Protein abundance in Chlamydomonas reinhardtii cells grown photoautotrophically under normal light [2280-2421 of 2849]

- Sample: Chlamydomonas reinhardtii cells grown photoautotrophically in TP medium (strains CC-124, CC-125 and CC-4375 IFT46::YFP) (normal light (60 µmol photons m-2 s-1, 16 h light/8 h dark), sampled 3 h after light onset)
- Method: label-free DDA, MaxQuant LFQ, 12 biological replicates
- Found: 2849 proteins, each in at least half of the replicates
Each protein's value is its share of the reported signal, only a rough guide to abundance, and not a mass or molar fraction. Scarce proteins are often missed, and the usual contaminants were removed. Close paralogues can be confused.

- CHLRE_10g437450v5 //unknown protein// — 20 ppm, seen in 9 of 12
- CHLRE_16g662902v5 (1 of 1) K03754 - translation initiation factor eIF-2B subunit beta (EIF2B2) — 20 ppm, seen in 9 of 12
- CGL143 Uncharacterized protein — 20 ppm, seen in 11 of 12
- CGL1 Conserved in the Green Lineage___(1 of 2) PF11833 - Protein of unknown function (DUF3353) (DUF3353) — 20 ppm
- RNB1 3-5 exoribonuclease II___(1 of 1) K18758 - DIS3-like exonuclease 2 — 20 ppm
- Cre08.g358538.t1.1 (1 of 1) K06443 - lycopene beta-cyclase (lcyB, crtL1, crtY) — 20 ppm, seen in 9 of 12
- CHLRE_07g349250v5 Cupin type-2 domain-containing protein — 20 ppm, seen in 8 of 12
- CHLRE_06g284650v5 Tyrosine specific protein phosphatases domain-containing protein — 20 ppm, seen in 8 of 12
- CHLRE_10g445600v5 (1 of 1) K14569 - ribosome biogenesis protein BMS1 (BMS1) — 20 ppm
- PRP20 Putative Utp21 subunit of U3 snoRNP___(1 of 1) K14554 - U3 small nucleolar RNA-associated protein 21 (UTP21, WDR36) — 20 ppm
- CHLRE_11g478240v5 (1 of 1) K12178 - COP9 signalosome complex subunit 4 (COPS4, CSN4) — 20 ppm, seen in 11 of 12
- FLA8 Kinesin II Motor Protein___(1 of 2) K10394 - kinesin family member 3/17 (KIF3_17) — 20 ppm, seen in 11 of 12
- CHLRE_12g525150v5 //unknown protein// — 20 ppm, seen in 11 of 12
- CASC3 Exon Junction Complex component___(1 of 1) PF09405 - CASC3/Barentsz eIF4AIII binding (Btz) — 20 ppm
- DOH1 Deoxyhypusine hydroxylase/monooxygenase___(1 of 1) 1.14.99.29 - Deoxyhypusine monooxygenase / DOHH — 20 ppm
- CHLRE_06g278203v5 (1 of 1) PTHR21551 - TOPOISOMERASE II-ASSOCIATED PROTEIN PAT1 — 20 ppm, seen in 9 of 12
- CHLRE_10g454100v5 (1 of 1) K14561 - U3 small nucleolar ribonucleoprotein protein IMP4 (IMP4) — 20 ppm, seen in 11 of 12
- PRMT5 Protein-/Histone-arginine N-methyltransferase___(1 of 1) K02516 - protein arginine N-methyltransferase 5 (PRMT5, HSL7) — 20 ppm
- MOL1 Molybdenum cofactor carrier protein — 20 ppm, seen in 8 of 12
- CHLRE_07g344900v5 //unknown protein// — 20 ppm
- CHLRE_12g530850v5 //unknown protein// — 20 ppm, seen in 11 of 12
- CHLRE_10g421300v5 //unknown protein// — 20 ppm, seen in 11 of 12
- CHLRE_08g372500v5 (1 of 1) K11373 - elongator complex protein 1 (ELP1, IKI3, IKBKAP) — 20 ppm
- CHLRE_12g540550v5 (1 of 3) 3.1.3.76//3.3.2.10 - Lipid-phosphate phosphatase / Soluble epoxide hydrolase // Soluble epoxide hydrolase / Trans-stilbene oxide hydrolase — 19 ppm
- PPR7 PentratricoPeptide Repeat protein___(1 of 5) PF13812 - Pentatricopeptide repeat domain (PPR_3) — 19 ppm
- CHLRE_14g621000v5 Pre-mRNA splicing factor___(1 of 1) K12869 - crooked neck (CRN, CRNKL1, CLF1, SYF3) — 19 ppm, seen in 9 of 12
- UMM7 UbiE/COQ5 methyltransferase family protein___(1 of 1) PTHR23150//PTHR23150:SF24 - SULFATASE MODIFYING FACTOR 1, 2 // SUBFAMILY NOT NAMED — 19 ppm
- NFO2 NADH:flavin oxidoreductase/NADH oxidase___(1 of 3) 1.3.1.42 - 12-oxophytodienoate reductase — 19 ppm, seen in 6 of 12
- HEL44 DEAD/DEAH box helicase___(1 of 1) K13181 - ATP-dependent RNA helicase DDX27 — 19 ppm, seen in 10 of 12
- CLPB4 — 19 ppm
- CHLRE_03g211745v5 (1 of 1) K00666 - fatty-acyl-CoA synthase — 19 ppm, seen in 8 of 12
- RPB2 DNA-directed RNA polymerase II, 135 kDa polypeptide___(1 of 1) K03010 - DNA-directed RNA polymerase II subunit RPB2 (RPB2, POLR2B) — 19 ppm
- CHLRE_13g566250v5 //unknown protein// — 19 ppm
- CHLRE_15g635950v5 //unknown protein// — 19 ppm, seen in 8 of 12
- CHLRE_04g215350v5 (1 of 1) K14552 - NET1-associated nuclear protein 1 (U3 small nucleolar RNA-associated protein 17) (NAN1, UTP17, WDR75) — 19 ppm, seen in 11 of 12
- CHLRE_03g158500v5 (1 of 1) PTHR10566//PTHR10566:SF85 - CHAPERONE-ACTIVITY OF BC1 COMPLEX CABC1 -RELATED // SUBFAMILY NOT NAMED — 19 ppm
- CHLRE_17g702750v5 Short-chain dehydrogenase/reductase___(1 of 1) 1.1.1.102 - 3-dehydrosphinganine reductase / KTS reductase — 19 ppm, seen in 7 of 12
- TLP1 Tubby-like protein___(1 of 2) KOG2502 - Tub family proteins — 19 ppm, seen in 9 of 12
- CHLRE_11g478128v5 (1 of 1) K06158 - ATP-binding cassette, subfamily F, member 3 (ABCF3) — 19 ppm, seen in 10 of 12
- SEC23A COP-II coat subunit___(1 of 1) K14006 - protein transport protein SEC23 (SEC23) — 19 ppm
- AGT2 Alanine-glyoxylate transaminase___(1 of 1) K00827 - alanine-glyoxylate transaminase / (R)-3-amino-2-methylpropionate-pyruvate transaminase (AGXT2) — 19 ppm, seen in 11 of 12
- CHLRE_09g397660v5 //unknown protein// — 19 ppm, seen in 6 of 12
- CHLRE_16g663600v5 Major facilitator superfamily (MFS) profile domain-containing protein — 19 ppm, seen in 8 of 12
- CHLRE_11g467597v5 (1 of 3) 3.6.3.29 - Molybdate-transporting ATPase — 19 ppm, seen in 8 of 12
- CHLRE_07g325722v5 RNA polymerase coactivator___(1 of 1) PTHR13215 - RNA POLYMERASE II TRANSCRIPTIONAL COACTIVATOR — 19 ppm, seen in 11 of 12
- CHLRE_06g278175v5 (1 of 1) K14793 - ribosomal RNA-processing protein 9 (RRP9) — 19 ppm, seen in 9 of 12
- CBP80 mRNA cap-binding protein___(1 of 1) K12882 - nuclear cap-binding protein subunit 1 (NCBP1, CBP80) — 19 ppm
- MME1 Malate dehydrogenase, decarboxylating___(1 of 1) 1.1.1.39 — 19 ppm, seen in 8 of 12
- CHLRE_01g033300v5 (1 of 1) PF13668 - Ferritin-like domain (Ferritin_2) — 19 ppm, seen in 7 of 12
- CHLRE_03g158050v5 Phosphoprotein phosphatase 2C-related___(1 of 2) PTHR12320//PTHR12320:SF7 - PROTEIN PHOSPHATASE 2C // PROTEIN PHOSPHATASE 2C 26-RELATED — 19 ppm, seen in 10 of 12
- RIB43 Flagellar protofilament ribbon protein 43___(1 of 1) PTHR14517 - RIB43A-RELATED — 19 ppm, seen in 10 of 12
- PRMT3 Protein arginine N-methyltransferase___(1 of 1) K11436 - protein arginine N-methyltransferase 3 — 19 ppm, seen in 9 of 12
- CPLD65 Conserved in the Plant Lineage and Diatoms___(1 of 1) 1.17.7.2 - 7-hydroxymethyl chlorophyll a reductase — 19 ppm, seen in 10 of 12
- CHLRE_02g075650v5 (1 of 1) K12872 - pre-mRNA-splicing factor RBM22/SLT11 (RBM22, SLT11) — 19 ppm, seen in 9 of 12
- CHLRE_01g013600v5 //unknown protein// — 19 ppm
- CHLRE_06g307850v5 //unknown protein// — 19 ppm, seen in 10 of 12
- VPS53 Subunit of GARP complex___(1 of 1) PTHR12820 - VACUOLAR SORTING PROTEIN 53 — 19 ppm, seen in 11 of 12
- CHLRE_12g549700v5 (1 of 1) K11884 - RNA-binding protein PNO1 (PNO1, DIM2) — 19 ppm, seen in 9 of 12
- CHLRE_02g101850v5 N-acetyltransferase___(1 of 1) PTHR23091//PTHR23091:SF46 - N-TERMINAL ACETYLTRANSFERASE // N-ALPHA-ACETYLTRANSFERASE 50 — 19 ppm, seen in 11 of 12
- CHLRE_01g068377v5 (1 of 1) K14771 - U3 small nucleolar RNA-associated protein 19 (NOC4, UTP19) — 19 ppm, seen in 10 of 12
- CHLRE_16g694208v5 (1 of 3) PF15613 - WSTF, HB1, Itc1p, MBD9 motif 2 (WHIM2) — 19 ppm, seen in 11 of 12
- CHLRE_07g322176v5 (1 of 1) K03002 - DNA-directed RNA polymerase I subunit RPA2 (RPA2, POLR1B) — 19 ppm
- SYP6 Early endosomal Qc-SNARE protein, Syx6/Tlg1/Syntaxin 6-family (Qc.III.b)___(1 of 1) K08498 - syntaxin 6 (STX6) — 19 ppm, seen in 9 of 12
- CUL1 Ubiquitin ligase SCF complex subunit Cullin___(1 of 1) K03869 - cullin 3 (CUL3) — 19 ppm, seen in 10 of 12
- VPS5A Subunit of Retromer complex___(1 of 2) K17917 - sorting nexin-1/2 (SNX1_2) — 19 ppm, seen in 11 of 12
- CHLRE_06g306700v5 //unknown protein// — 19 ppm, seen in 9 of 12
- ARS11 Arylsulfatase___(1 of 19) 3.1.6.1 - Arylsulfatase / Sulfatase — 19 ppm, seen in 8 of 12
- TIM50 Mitochondrial inner membrane translocase___(1 of 1) PTHR12210:SF3 - MITOCHONDRIAL IMPORT INNER MEMBRANE TRANSLOCASE SUBUNIT TIM50 — 19 ppm, seen in 7 of 12
- CHLRE_17g725301v5 (1 of 3) PTHR23003 - RNA RECOGNITION MOTIF RRM DOMAIN CONTAINING PROTEIN — 19 ppm
- DLX2 Dynein 14 kDa light chain, flagellar outer arm — 19 ppm, seen in 7 of 12
- CHLRE_10g442000v5 (1 of 1) K14557 - U3 small nucleolar RNA-associated protein 6 (UTP6) — 19 ppm, seen in 11 of 12
- CHLRE_01g032750v5 //unknown protein// — 19 ppm, seen in 8 of 12
- PGM18 Phosphoglycerate mutase family protein___(1 of 1) PTHR23029//PTHR23029:SF49 - PHOSPHOGLYCERATE MUTASE // PHOSPHOHISTIDINE PHOSPHATASE SIXA — 18 ppm, seen in 9 of 12
- CPLD39 Conserved in the Plant Lineage and Diatoms — 18 ppm, seen in 6 of 12
- DAK1 Dihydroxyacetone kinase___(1 of 1) 4.6.1.15 - FAD-AMP lyase (cyclizing) / FMN cyclase — 18 ppm, seen in 11 of 12
- CHLRE_17g718650v5 (1 of 1) K14841 - ribosome biogenesis protein NSA1 (NSA1, WDR74) — 18 ppm, seen in 9 of 12
- CHLRE_09g401350v5 //unknown protein// — 18 ppm, seen in 11 of 12
- TEF13 Cyanobacterial aminoacyl-tRNA synthetase CAAD domain-containing protein — 18 ppm, seen in 6 of 12
- TRX22 Putative thioredoxin-like protein___(1 of 1) PTHR15853 - THIOREDOXIN-RELATED — 18 ppm, seen in 8 of 12
- MCP10 Mitochondrial substrate carrier protein___(1 of 1) PTHR24089//PTHR24089:SF325 - FAMILY NOT NAMED // MITOCHONDRIAL ADENINE NUCLEOTIDE TRANSPORTER ADNT1 — 18 ppm
- CHLH2 Magnesium chelatase subunit H___(1 of 1) PTHR23304//PTHR23304:SF109 - SPOT2-RELATED // SUBFAMILY NOT NAMED — 18 ppm, seen in 11 of 12
- CHLRE_06g307100v5 LysM domain-containing protein — 18 ppm
- CHLRE_13g604150v5 (1 of 1) KOG0057 - Mitochondrial Fe/S cluster exporter, ABC superfamily — 18 ppm, seen in 11 of 12
- RRP43 Rrp42-like exosome component___(1 of 1) K12586 - exosome complex component RRP43 (RRP43, EXOSC8, OIP2) — 18 ppm, seen in 10 of 12
- CHLRE_01g030250v5 (1 of 1) 3.1.3.57 - Inositol-1,4-bisphosphate 1-phosphatase / Inositol polyphosphate 1-phosphatase — 18 ppm
- TIM21 Mitochondrial inner membrane translocase subunit___(1 of 1) K17796 - mitochondrial import inner membrane translocase subunit TIM21 (TIM21) — 18 ppm, seen in 7 of 12
- IGS1 Indole-3-glycerol-phosphate synthase___(1 of 1) PTHR22854:SF2 - TRYPTOPHAN BIOSYNTHESIS PROTEIN TRPCF — 18 ppm, seen in 7 of 12
- CHLRE_14g628702v5 Proteasome activator Blm10 mid region domain-containing protein — 18 ppm
- CHLRE_03g204950v5 SAP domain-containing protein — 18 ppm, seen in 11 of 12
- CHLRE_10g452500v5 NUC153 domain-containing protein — 18 ppm, seen in 9 of 12
- CHLRE_11g480800v5 (1 of 1) K14773 - U3 small nucleolar RNA-associated protein 23 (UTP23) — 18 ppm, seen in 10 of 12
- CHLRE_10g459600v5 (1 of 1) K14832 - ribosome biogenesis protein MAK21 (MAK21, NOC1, CEBPZ) — 18 ppm
- CHLRE_07g353700v5 //unknown protein// — 18 ppm, seen in 11 of 12
- CHLRE_08g378250v5 S-adenosyl-L-methionine-dependent methyltransferase___(1 of 1) 2.1.1.85 - Protein-histidine N-methyltransferase / Protein methylase IV — 18 ppm, seen in 9 of 12
- CHLRE_07g313450v5 //unknown protein// — 18 ppm, seen in 7 of 12
- NUOB4 NADH:ubiquinone oxidoreductase 13 kDa subunit — 18 ppm, seen in 8 of 12
- CHLRE_36g759647v5 (1 of 3) 3.1.3.24 - Sucrose-phosphate phosphatase / Sucrose-6-phosphate phosphatase — 18 ppm, seen in 11 of 12
- AMA3 Alpha-amylase___(1 of 3) K01176 - alpha-amylase (E3.2.1.1, amyA, malS) — 18 ppm
- CHLRE_16g677700v5 (1 of 1) PTHR12084 - NUCLEAR PORE GLYCOPROTEIN P62-RELATED — 18 ppm, seen in 8 of 12
- CHLRE_16g665650v5 (1 of 1) K03665 - GTP-binding protein HflX (hflX) — 18 ppm, seen in 9 of 12
- SPP1A Signal peptide peptidase___(1 of 1) K04773 - protease IV — 18 ppm, seen in 11 of 12
- HEL58 DEAD/DEAH box helicase___(1 of 5) K12823 - ATP-dependent RNA helicase DDX5/DBP2 (DDX5, DBP2) — 18 ppm, seen in 8 of 12
- CHLRE_01g028500v5 //unknown protein// — 18 ppm, seen in 11 of 12
- UTP1 Nucleolar protein, component of the U3 processome___(1 of 1) K14558 - periodic tryptophan protein 2 (PWP2, UTP1) — 18 ppm, seen in 10 of 12
- CHLRE_11g482483v5 (1 of 1) K12599 - antiviral helicase SKI2 (SKI2, SKIV2L) — 18 ppm, seen in 10 of 12
- CHLRE_01g015750v5 NIPSNAP domain-containing protein — 18 ppm, seen in 7 of 12
- CPL24 Conserved in the Plant Lineage___(1 of 1) PTHR14241:SF10 - VON WILLEBRAND FACTOR A DOMAIN-CONTAINING PROTEIN DDB_G0292188 — 18 ppm, seen in 9 of 12
- CHLRE_01g020400v5 (1 of 1) K13111 - WD40 repeat-containing protein SMU1 (SMU1) — 18 ppm, seen in 8 of 12
- CHLRE_03g146507v5 Serine palmitoyltransferase___(1 of 1) PTHR13693//PTHR13693:SF2 - CLASS II AMINOTRANSFERASE/8-AMINO-7-OXONONANOATE SYNTHASE // SERINE PALMITOYLTRANSFERASE 1 — 18 ppm
- CHLRE_03g191150v5 (1 of 1) PTHR23322//PTHR23322:SF6 - FAS-ASSOCIATED PROTEIN // UBX DOMAIN-CONTAINING PROTEIN 7 — 18 ppm, seen in 10 of 12
- CHLRE_01g008550v5 (1 of 2) PTHR24058:SF23 - SERINE/THREONINE KINASE-RELATED — 18 ppm, seen in 9 of 12
- CLV2 Voltage-gated chloride channel___(1 of 1) PTHR11689//PTHR11689:SF94 - CHLORIDE CHANNEL // SUBFAMILY NOT NAMED — 18 ppm, seen in 11 of 12
- PCYA1 Phycocyanobilin ferredoxin oxidoreductase-like protein___(1 of 1) 1.3.7.5 - Phycocyanobilin:ferredoxin oxidoreductase — 18 ppm, seen in 11 of 12
- CHLRE_02g095500v5 //unknown protein// — 18 ppm
- CHLRE_08g358579v5 (1 of 3) PTHR10984 - ENDOPLASMIC RETICULUM-GOLGI INTERMEDIATE COMPARTMENT PROTEIN — 18 ppm, seen in 11 of 12
- NDA1 Type-II NADH dehydrogenase___(1 of 3) K17871 - NADH:ubiquinone reductase (non-electrogenic) (ndh1) — 18 ppm, seen in 9 of 12
- CHLRE_12g500550v5 (1 of 2) PTHR10579 - CALCIUM-ACTIVATED CHLORIDE CHANNEL REGULATOR — 18 ppm, seen in 11 of 12
- CHLRE_02g112750v5 (1 of 19) PTHR31251:SF1 - SQUAMOSA PROMOTER-BINDING-LIKE PROTEIN 10-RELATED — 18 ppm, seen in 6 of 12
- CHLRE_17g715900v5 Similar to Dihydrofolate Reductase-Thymidylate___(1 of 1) 1.5.1.3//2.1.1.45 - Dihydrofolate reductase / Tetrahydrofolate dehydrogenase // Thymidylate synthase — 17 ppm, seen in 9 of 12
- IFT27 Intraflagellar transport protein 27 — 17 ppm, seen in 6 of 12
- CHLRE_12g490850v5 Importin N-terminal domain-containing protein — 17 ppm
- CHLRE_16g664350v5 (1 of 1) PTHR10992//PTHR10992:SF752 - ALPHA/BETA HYDROLASE FOLD-CONTAINING PROTEIN // ALPHA/BETA-HYDROLASE-LIKE PROTEIN — 17 ppm, seen in 11 of 12
- FAP161 Flagellar Associated Protein 161 — 17 ppm
- CPL1 Conserved in the Plant Lineage___(1 of 1) PF08642 - Histone deacetylation protein Rxt3 (Rxt3) — 17 ppm, seen in 6 of 12
- CHLRE_03g155051v5 Sphinganine-1-phosphate aldolase/lyase___(1 of 1) 4.1.2.27 - Sphinganine-1-phosphate aldolase / Sphingosine-1-phosphate lyase — 17 ppm
- CHLRE_09g396326v5 (1 of 2) PF02213 - GYF domain (GYF) — 17 ppm
- CHLRE_02g084650v5 Importin N-terminal domain-containing protein — 17 ppm, seen in 9 of 12
- CHLRE_03g183100v5 Uncharacterized protein — 17 ppm, seen in 8 of 12
- Cre06.g270200.t1.1 (1 of 1) K05857 - phosphatidylinositol phospholipase C, delta (PLCD) — 17 ppm, seen in 9 of 12
- CHLRE_12g550700v5 (1 of 1) 2.1.2.2 - Phosphoribosylglycinamide formyltransferase / Glycinamide ribonucleotide transformylase — 17 ppm, seen in 6 of 12
- CHLRE_16g674964v5 Pirin-like protein — 17 ppm, seen in 8 of 12
- CHLRE_07g320600v5 //unknown protein// — 17 ppm, seen in 8 of 12
- PRP17 Nuclear pre-mRNA splicing factor, component of the spliceosome___(1 of 1) K12816 - pre-mRNA-processing factor 17 (CDC40, PRP17) — 17 ppm
- CHLRE_06g283800v5 //unknown protein// — 17 ppm, seen in 8 of 12
- CHLRE_10g434250v5 (1 of 1) PTHR15371//PTHR15371:SF7 - TIM23 // SUBFAMILY NOT NAMED — 17 ppm, seen in 8 of 12
- CHLRE_09g410050v5 Sodium/potassium exporting P-type ATPase 1 — 17 ppm, seen in 8 of 12
- CHLRE_09g394065v5 (1 of 2) K18635 - protein SPIRAL1 and related proteins (SPR1) — 17 ppm, seen in 6 of 12
- SPAG1 Dynein assembly factor SPAG1___(1 of 1) PF00515//PF07719//PF13414//PF13877 — 17 ppm
- CHLRE_01g011100v5 Terpenoid cylase___(1 of 1) 5.4.99.8 - Cycloartenol synthase / 2,3-epoxysqualene--cycloartenol cyclase — 17 ppm, seen in 8 of 12
- AMYA1 Alpha-amylase___(1 of 3) K01176 - alpha-amylase (E3.2.1.1, amyA, malS) — 17 ppm
- CHLRE_04g213985v5 (1 of 61) PF00226 - DnaJ domain (DnaJ) — 17 ppm, seen in 7 of 12
- CBP3 Chloroplast SRP43/CAO subunit of signal recognition particle___(1 of 1) K17662 - cytochrome b pre-mRNA-processing protein 3 (CBP3, UQCC) — 17 ppm, seen in 11 of 12